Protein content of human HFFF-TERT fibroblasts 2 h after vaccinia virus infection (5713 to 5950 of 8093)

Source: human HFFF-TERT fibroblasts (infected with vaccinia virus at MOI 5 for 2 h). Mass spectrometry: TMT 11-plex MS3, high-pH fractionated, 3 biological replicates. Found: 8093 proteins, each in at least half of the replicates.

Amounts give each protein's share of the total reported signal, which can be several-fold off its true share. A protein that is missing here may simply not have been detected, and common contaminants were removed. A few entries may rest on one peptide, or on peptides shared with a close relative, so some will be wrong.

gene	protein id	protein name	organism	amount (ppm)
SLC7A6OS	Q96CW6	Probable RNA polymerase II nuclear localization protein SLC7A6OS	Homo sapiens	22
TECPR1	Q7Z6L1	Tectonin beta-propeller repeat-containing protein 1	Homo sapiens	22
CAMK1	Q14012	Calcium/calmodulin-dependent protein kinase type 1	Homo sapiens	22
SLC35F6	Q8N357	Solute carrier family 35 member F6	Homo sapiens	22
PTS	Q03393	6-pyruvoyl tetrahydrobiopterin synthase	Homo sapiens	22
TRAPPC13	A5PLN9	Trafficking protein particle complex subunit 13	Homo sapiens	22
SELENOO	Q9BVL4	Protein adenylyltransferase SelO, mitochondrial	Homo sapiens	22
RIGI	O95786	Antiviral innate immune response receptor RIG-I	Homo sapiens	22
VPS72	Q15906	Vacuolar protein sorting-associated protein 72 homolog	Homo sapiens	22
ARHGEF10L	Q9HCE6	Rho guanine nucleotide exchange factor 10-like protein	Homo sapiens	22
ALKBH1	Q13686	Nucleic acid dioxygenase ALKBH1	Homo sapiens	22
ZNF592	Q92610	Zinc finger protein 592	Homo sapiens	22
ZFAND2B	Q8WV99	AN1-type zinc finger protein 2B	Homo sapiens	22
NFIA	Q12857	Nuclear factor 1 A-type	Homo sapiens	22
NCKIPSD	Q9NZQ3	NCK-interacting protein with SH3 domain	Homo sapiens	22
PIAS2	O75928	E3 SUMO-protein ligase PIAS2	Homo sapiens	22
CDKN1B	P46527	Cyclin-dependent kinase inhibitor 1B	Homo sapiens	22
PDXP	Q96GD0	Chronophin	Homo sapiens	22
WDSUB1	Q8N9V3	WD repeat, SAM and U-box domain-containing protein 1	Homo sapiens	22
ZFHX4	Q86UP3	Zinc finger homeobox protein 4	Homo sapiens	22
MARCHF6	O60337	E3 ubiquitin-protein ligase MARCHF6	Homo sapiens	22
ISYNA1	Q9NPH2	Inositol-3-phosphate synthase 1	Homo sapiens	22
TNFRSF10D	Q9UBN6	Tumor necrosis factor receptor superfamily member 10D	Homo sapiens	22
LIN9	Q5TKA1	Protein lin-9 homolog	Homo sapiens	22
GSKIP	Q9P0R6	GSK3B-interacting protein	Homo sapiens	22
EFEMP1	Q12805	EGF-containing fibulin-like extracellular matrix protein 1	Homo sapiens	22
TNKS	O95271	Poly [ADP-ribose] polymerase tankyrase-1	Homo sapiens	22
BCL7B	Q9BQE9	B-cell CLL/lymphoma 7 protein family member B	Homo sapiens	22
COQ8B	Q96D53	Atypical kinase COQ8B, mitochondrial	Homo sapiens	22
BBS9	Q3SYG4	Protein PTHB1	Homo sapiens	22
ZNF503	Q96F45	Zinc finger protein 503	Homo sapiens	22
PTK2B	Q14289	Protein-tyrosine kinase 2-beta	Homo sapiens	22
DENND5B	Q6ZUT9	DENN domain-containing protein 5B	Homo sapiens	22
HIKESHI	Q53FT3	Protein Hikeshi	Homo sapiens	22
CARD10	Q9BWT7	Caspase recruitment domain-containing protein 10	Homo sapiens	22
RALGAPA1	Q6GYQ0	Ral GTPase-activating protein subunit alpha-1	Homo sapiens	22
USP32	Q8NFA0	Ubiquitin carboxyl-terminal hydrolase 32	Homo sapiens	22
LRCH4	O75427	Leucine-rich repeat and calponin homology domain-containing protein 4	Homo sapiens	22
ACYP1	P07311	Acylphosphatase-1	Homo sapiens	22
MED29	Q9NX70	Mediator of RNA polymerase II transcription subunit 29	Homo sapiens	22
UXT	Q9UBK9	Protein UXT	Homo sapiens	22
GNAI1	P63096	Guanine nucleotide-binding protein G(i) subunit alpha-1	Homo sapiens	22
ZDHHC3	Q9NYG2	Palmitoyltransferase ZDHHC3	Homo sapiens	22
CHKA	P35790	Choline kinase alpha	Homo sapiens	21
MED22	Q15528	Mediator of RNA polymerase II transcription subunit 22	Homo sapiens	21
CDC42EP2	O14613	Cdc42 effector protein 2	Homo sapiens	21
HLA-F	P30511	HLA class I histocompatibility antigen, alpha chain F	Homo sapiens	21
HYI	Q5T013	Putative hydroxypyruvate isomerase	Homo sapiens	21
RNASEH1	O60930	Ribonuclease H1	Homo sapiens	21
ATXN1L	P0C7T5	Ataxin-1-like	Homo sapiens	21
EFS	O43281	Embryonal Fyn-associated substrate	Homo sapiens	21
MKRN1	Q9UHC7	E3 ubiquitin-protein ligase makorin-1	Homo sapiens	21
ANKIB1	Q9P2G1	Ankyrin repeat and IBR domain-containing protein 1	Homo sapiens	21
CUEDC1	Q9NWM3	CUE domain-containing protein 1	Homo sapiens	21
HOXA13	P31271	Homeobox protein Hox-A13	Homo sapiens	21
ADM	P35318	Pro-adrenomedullin	Homo sapiens	21
OPHN1	O60890	Oligophrenin-1	Homo sapiens	21
KCTD2	Q14681	BTB/POZ domain-containing protein KCTD2	Homo sapiens	21
ROR1	Q01973	Inactive tyrosine-protein kinase transmembrane receptor ROR1	Homo sapiens	21
COLGALT2	Q8IYK4	Procollagen galactosyltransferase 2	Homo sapiens	21
PI4K2B	Q8TCG2	Phosphatidylinositol 4-kinase type 2-beta	Homo sapiens	21
GPN3	Q9UHW5	GPN-loop GTPase 3	Homo sapiens	21
NLGN1	Q8N2Q7	Neuroligin-1	Homo sapiens	21
EXOSC4	Q9NPD3	Exosome complex component RRP41	Homo sapiens	21
CREB3L2	Q70SY1	Cyclic AMP-responsive element-binding protein 3-like protein 2	Homo sapiens	21
MAN1A1	P33908	Mannosyl-oligosaccharide 1,2-alpha-mannosidase IA	Homo sapiens	21
PPP1R11	O60927	E3 ubiquitin-protein ligase PPP1R11	Homo sapiens	21
MID2	Q9UJV3	Probable E3 ubiquitin-protein ligase MID2	Homo sapiens	21
TIMM29	Q9BSF4	Mitochondrial import inner membrane translocase subunit Tim29	Homo sapiens	21
GADD45GIP1	Q8TAE8	Large ribosomal subunit protein mL64	Homo sapiens	21
TAMM41	Q96BW9	Phosphatidate cytidylyltransferase, mitochondrial	Homo sapiens	21
HYCC1	Q9BYI3	Hyccin	Homo sapiens	21
ZFAND3	Q9H8U3	AN1-type zinc finger protein 3	Homo sapiens	21
TSPYL1	Q9H0U9	Testis-specific Y-encoded-like protein 1	Homo sapiens	21
NADSYN1	Q6IA69	Glutamine-dependent NAD(+) synthetase	Homo sapiens	21
DPY19L4	Q7Z388	Probable C-mannosyltransferase DPY19L4	Homo sapiens	21
SLC7A11	Q9UPY5	Cystine/glutamate transporter	Homo sapiens	21
F8	P00451	Coagulation factor VIII	Homo sapiens	21
TNFAIP8	O95379	Tumor necrosis factor alpha-induced protein 8	Homo sapiens	21
RNF13	O43567	E3 ubiquitin-protein ligase RNF13	Homo sapiens	21
IP6K1	Q92551	Inositol hexakisphosphate kinase 1	Homo sapiens	21
NXT2	Q9NPJ8	NTF2-related export protein 2	Homo sapiens	21
RBM4B	Q9BQ04	RNA-binding protein 4B	Homo sapiens	21
S100A16	Q96FQ6	Protein S100-A16	Homo sapiens	21
MEGF8	Q7Z7M0	Multiple epidermal growth factor-like domains protein 8	Homo sapiens	21
GMIP	Q9P107	GEM-interacting protein	Homo sapiens	21
POLR1F	Q3B726	DNA-directed RNA polymerase I subunit RPA43	Homo sapiens	21
MYO1D	O94832	Unconventional myosin-Id	Homo sapiens	21
OPG134	P68720	Intermediate transcription factor 3 small subunit	Vaccinia virus	21
MAGI3	Q5TCQ9	Membrane-associated guanylate kinase, WW and PDZ domain-containing protein 3	Homo sapiens	21
ZNF277	Q9NRM2	Zinc finger protein 277	Homo sapiens	21
ZCCHC3	Q9NUD5	Zinc finger CCHC domain-containing protein 3	Homo sapiens	21
XPR1	Q9UBH6	Solute carrier family 53 member 1	Homo sapiens	21
BMI1	P35226	Polycomb complex protein BMI-1	Homo sapiens	21
KIFAP3	Q92845	Kinesin-associated protein 3	Homo sapiens	21
TIMM21	Q9BVV7	Mitochondrial import inner membrane translocase subunit Tim21	Homo sapiens	21
SERINC3	Q13530	Serine incorporator 3	Homo sapiens	21
DPYD	Q12882	Dihydropyrimidine dehydrogenase [NADP(+)]	Homo sapiens	21
TBC1D7	Q9P0N9	TBC1 domain family member 7	Homo sapiens	21
ZFAND5	O76080	AN1-type zinc finger protein 5	Homo sapiens	21
TMEM184C	Q9NVA4	Transmembrane protein 184C	Homo sapiens	21
PTPRJ	Q12913	Receptor-type tyrosine-protein phosphatase eta	Homo sapiens	21
ELL2	O00472	RNA polymerase II elongation factor ELL2	Homo sapiens	21
CHPF	Q8IZ52	Chondroitin sulfate synthase 2	Homo sapiens	21
ARHGAP26	Q9UNA1	Rho GTPase-activating protein 26	Homo sapiens	21
CTDNEP1	O95476	CTD nuclear envelope phosphatase 1	Homo sapiens	21
ZNF451	Q9Y4E5	E3 SUMO-protein ligase ZNF451	Homo sapiens	21
TRAPPC1	Q9Y5R8	Trafficking protein particle complex subunit 1	Homo sapiens	21
CDC37L1	Q7L3B6	Hsp90 co-chaperone Cdc37-like 1	Homo sapiens	21
PUS7L	Q9H0K6	Pseudouridylate synthase PUS7L	Homo sapiens	21
TP53	P04637	Cellular tumor antigen p53	Homo sapiens	21
CLIC6	Q96NY7	Chloride intracellular channel protein 6	Homo sapiens	21
TAF3	Q5VWG9	Transcription initiation factor TFIID subunit 3	Homo sapiens	21
HECW2	Q9P2P5	E3 ubiquitin-protein ligase HECW2	Homo sapiens	21
TUBGCP6	Q96RT7	Gamma-tubulin complex component 6	Homo sapiens	21
FOXC2	Q99958	Forkhead box protein C2	Homo sapiens	21
RAB11FIP2	Q7L804	Rab11 family-interacting protein 2	Homo sapiens	21
BUB1	O43683	Mitotic checkpoint serine/threonine-protein kinase BUB1	Homo sapiens	21
MAML2	Q8IZL2	Mastermind-like protein 2	Homo sapiens	21
ARHGAP42	A6NI28	Rho GTPase-activating protein 42	Homo sapiens	21
GTPBP6	O43824	Putative GTP-binding protein 6	Homo sapiens	21
FADD	Q13158	FAS-associated death domain protein	Homo sapiens	21
ZBTB33	Q86T24	Transcriptional regulator Kaiso	Homo sapiens	21
SCLT1	Q96NL6	Sodium channel and clathrin linker 1	Homo sapiens	21
PHYH	O14832	Phytanoyl-CoA dioxygenase, peroxisomal	Homo sapiens	21
ERGIC2	Q96RQ1	Endoplasmic reticulum-Golgi intermediate compartment protein 2	Homo sapiens	21
CFAP410	O43822	Cilia- and flagella-associated protein 410	Homo sapiens	21
NGLY1	Q96IV0	Peptide-N(4)-(N-acetyl-beta-glucosaminyl)asparagine amidase	Homo sapiens	21
ARL2BP	Q9Y2Y0	ADP-ribosylation factor-like protein 2-binding protein	Homo sapiens	21
C1R	P00736	Complement C1r subcomponent	Homo sapiens	21
IFRD2	Q12894	Interferon-related developmental regulator 2	Homo sapiens	21
DDHD2	O94830	Triacylglycerol hydrolase DDHD2	Homo sapiens	21
EXT1	Q16394	Exostosin-1	Homo sapiens	21
DCUN1D4	Q92564	DCN1-like protein 4	Homo sapiens	21
TMSB4X	P62328	Thymosin beta-4	Homo sapiens	20
METTL5	Q9NRN9	rRNA N(6)-adenosine-methyltransferase METTL5	Homo sapiens	20
ABLIM1	O14639	Actin-binding LIM protein 1	Homo sapiens	20
TUFT1	Q9NNX1	Tuftelin	Homo sapiens	20
CPEB2	Q7Z5Q1	Cytoplasmic polyadenylation element-binding protein 2	Homo sapiens	20
OSMR	Q99650	Oncostatin-M-specific receptor subunit beta	Homo sapiens	20
ABCD1	P33897	ATP-binding cassette sub-family D member 1	Homo sapiens	20
ZNG1A	Q9BRT8	Zinc-regulated GTPase metalloprotein activator 1A	Homo sapiens	20
CNOT7	Q9UIV1	CCR4-NOT transcription complex subunit 7	Homo sapiens	20
RMND5A	Q9H871	E3 ubiquitin-protein transferase RMND5A	Homo sapiens	20
POSTN	Q15063	Periostin	Homo sapiens	20
NHSL1	Q5SYE7	NHS-like protein 1	Homo sapiens	20
ATP5MJ	P56378	ATP synthase F(0) complex subunit j, mitochondrial	Homo sapiens	20
TRPC4	Q9UBN4	Short transient receptor potential channel 4	Homo sapiens	20
WDR45	Q9Y484	WD repeat domain phosphoinositide-interacting protein 4	Homo sapiens	20
MOB3A	Q96BX8	MOB kinase activator 3A	Homo sapiens	20
PBX3	P40426	Pre-B-cell leukemia transcription factor 3	Homo sapiens	20
DGKH	Q86XP1	Diacylglycerol kinase eta	Homo sapiens	20
NSD1	Q96L73	Histone-lysine N-methyltransferase, H3 lysine-36 specific	Homo sapiens	20
CPNE7	Q9UBL6	Copine-7	Homo sapiens	20
DYNLT3	P51808	Dynein light chain Tctex-type 3	Homo sapiens	20
ZDHHC20	Q5W0Z9	Palmitoyltransferase ZDHHC20	Homo sapiens	20
SIX5	Q8N196	Homeobox protein SIX5	Homo sapiens	20
RTN4IP1	Q8WWV3	NAD(P)H oxidoreductase RTN4IP1, mitochondrial	Homo sapiens	20
ARHGAP28	Q9P2N2	Rho GTPase-activating protein 28	Homo sapiens	20
LTBR	P36941	Tumor necrosis factor receptor superfamily member 3	Homo sapiens	20
POT1	Q9NUX5	Protection of telomeres protein 1	Homo sapiens	20
TFDP1	Q14186	Transcription factor Dp-1	Homo sapiens	20
LRP6	O75581	Low-density lipoprotein receptor-related protein 6	Homo sapiens	20
TRO	Q12816	Trophinin	Homo sapiens	20
KIF26B	Q2KJY2	Kinesin-like protein KIF26B	Homo sapiens	20
GINS2	Q9Y248	DNA replication complex GINS protein PSF2	Homo sapiens	20
SH3RF3	Q8TEJ3	E3 ubiquitin-protein ligase SH3RF3	Homo sapiens	20
DIXDC1	Q155Q3	Dixin	Homo sapiens	20
MEGF6	O75095	Multiple epidermal growth factor-like domains protein 6	Homo sapiens	20
CDK17	Q00537	Cyclin-dependent kinase 17	Homo sapiens	20
SAP30	O75446	Histone deacetylase complex subunit SAP30	Homo sapiens	20
TOMM20	Q15388	Mitochondrial import receptor subunit TOM20 homolog	Homo sapiens	20
LMAN2L	Q9H0V9	VIP36-like protein	Homo sapiens	20
VPS54	Q9P1Q0	Vacuolar protein sorting-associated protein 54	Homo sapiens	20
LYPLAL1	Q5VWZ2	Lysophospholipase-like protein 1	Homo sapiens	20
TRMT13	Q9NUP7	tRNA:m(4)X modification enzyme TRM13 homolog	Homo sapiens	20
TMEM70	Q9BUB7	Transmembrane protein 70, mitochondrial	Homo sapiens	20
TBPL1	P62380	TATA box-binding protein-like 1	Homo sapiens	20
SHPK	Q9UHJ6	Sedoheptulokinase	Homo sapiens	20
ARRB2	P32121	Beta-arrestin-2	Homo sapiens	20
TATDN3	Q17R31	Deoxyribonuclease TATDN3	Homo sapiens	20
HRH1	P35367	Histamine H1 receptor	Homo sapiens	20
CDK19	Q9BWU1	Cyclin-dependent kinase 19	Homo sapiens	20
PIK3CD	O00329	Phosphatidylinositol 4,5-bisphosphate 3-kinase catalytic subunit delta isoform	Homo sapiens	20
NDUFA3	O95167	NADH dehydrogenase [ubiquinone] 1 alpha subcomplex subunit 3	Homo sapiens	20
MACROD1	Q9BQ69	ADP-ribose glycohydrolase MACROD1	Homo sapiens	20
IRF9	Q00978	Interferon regulatory factor 9	Homo sapiens	20
GATC	O43716	Glutamyl-tRNA(Gln) amidotransferase subunit C, mitochondrial	Homo sapiens	20
MICU3	Q86XE3	Calcium uptake protein 3, mitochondrial	Homo sapiens	20
RNF181	Q9P0P0	E3 ubiquitin-protein ligase RNF181	Homo sapiens	20
GEMIN6	Q8WXD5	Gem-associated protein 6	Homo sapiens	20
MERTK	Q12866	Tyrosine-protein kinase Mer	Homo sapiens	20
CDK2AP2	O75956	Cyclin-dependent kinase 2-associated protein 2	Homo sapiens	20
YEATS4	O95619	YEATS domain-containing protein 4	Homo sapiens	20
PLP2	Q04941	Proteolipid protein 2	Homo sapiens	20
OPG200	P24772	Protein OPG200	Vaccinia virus	20
IMPA2	O14732	Inositol monophosphatase 2	Homo sapiens	20
MT-ATP8	P03928	ATP synthase F(0) complex subunit 8	Homo sapiens	20
VANGL1	Q8TAA9	Vang-like protein 1	Homo sapiens	20
TMEM201	Q5SNT2	Transmembrane protein 201	Homo sapiens	20
ATP5F1D	P30049	ATP synthase F(1) complex subunit delta, mitochondrial	Homo sapiens	20
RUNX1	Q01196	Runt-related transcription factor 1	Homo sapiens	20
EIF4EBP2	Q13542	Eukaryotic translation initiation factor 4E-binding protein 2	Homo sapiens	20
ELOF1	P60002	Transcription elongation factor 1 homolog	Homo sapiens	20
TNK2	Q07912	Activated CDC42 kinase 1	Homo sapiens	20
MRM3	Q9HC36	rRNA methyltransferase 3, mitochondrial	Homo sapiens	20
CIR1	Q86X95	Corepressor interacting with RBPJ 1	Homo sapiens	20
PRICKLE2	Q7Z3G6	Prickle-like protein 2	Homo sapiens	20
ELF2	Q15723	ETS-related transcription factor Elf-2	Homo sapiens	20
FAM234A	Q9H0X4	Protein FAM234A	Homo sapiens	20
CACNB3	P54284	Voltage-dependent L-type calcium channel subunit beta-3	Homo sapiens	20
LRIG3	Q6UXM1	Leucine-rich repeats and immunoglobulin-like domains protein 3	Homo sapiens	20
FOXO3	O43524	Forkhead box protein O3	Homo sapiens	20
HUS1	O60921	Checkpoint protein HUS1	Homo sapiens	20
NOTCH1	P46531	Neurogenic locus notch homolog protein 1	Homo sapiens	20
TSPAN14	Q8NG11	Tetraspanin-14	Homo sapiens	20
CCDC117	Q8IWD4	Coiled-coil domain-containing protein 117	Homo sapiens	20
MRPL35	Q9NZE8	Large ribosomal subunit protein bL35m	Homo sapiens	20
RPS6KB1	P23443	Ribosomal protein S6 kinase beta-1	Homo sapiens	20
FBXW8	Q8N3Y1	F-box/WD repeat-containing protein 8	Homo sapiens	20
AKR1C3	P42330	Aldo-keto reductase family 1 member C3	Homo sapiens	20
BCS1L	Q9Y276	Mitochondrial chaperone BCS1	Homo sapiens	20
CTSK	P43235	Cathepsin K	Homo sapiens	20
DDX55	Q8NHQ9	ATP-dependent RNA helicase DDX55	Homo sapiens	20
RC3H2	Q9HBD1	Roquin-2	Homo sapiens	20
CMSS1	Q9BQ75	Protein CMSS1	Homo sapiens	20
BAG4	O95429	BAG family molecular chaperone regulator 4	Homo sapiens	19
SPINDOC	Q9BUA3	Spindlin interactor and repressor of chromatin-binding protein	Homo sapiens	19
SELENOF	O60613	Selenoprotein F	Homo sapiens	19
SCAMP4	Q969E2	Secretory carrier-associated membrane protein 4	Homo sapiens	19
PHF19	Q5T6S3	PHD finger protein 19	Homo sapiens	19
TBC1D22A	Q8WUA7	TBC1 domain family member 22A	Homo sapiens	19
MEAF6	Q9HAF1	Chromatin modification-related protein MEAF6	Homo sapiens	19
COX18	Q8N8Q8	Cytochrome c oxidase assembly protein COX18, mitochondrial	Homo sapiens	19
SDCCAG8	Q86SQ7	Serologically defined colon cancer antigen 8	Homo sapiens	19
FAM111B	Q6SJ93	Serine protease FAM111B	Homo sapiens	19
MTFR1	Q15390	Mitochondrial fission regulator 1	Homo sapiens	19
RPUSD4	Q96CM3	Pseudouridylate synthase RPUSD4, mitochondrial	Homo sapiens	19